## GPS1 PCI domain-containing protein in Felis catus

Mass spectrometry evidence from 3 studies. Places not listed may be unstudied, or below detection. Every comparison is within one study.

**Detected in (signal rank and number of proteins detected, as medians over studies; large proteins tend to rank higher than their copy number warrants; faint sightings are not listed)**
• skeletal muscle — rank 730 of 2100 (1 study)
• renal medulla — rank 980 of 2400 (1 study)
• oocytes — rank 1400 of 3200 (1 study)
• renal cortex — rank 1300 of 2600 (1 study)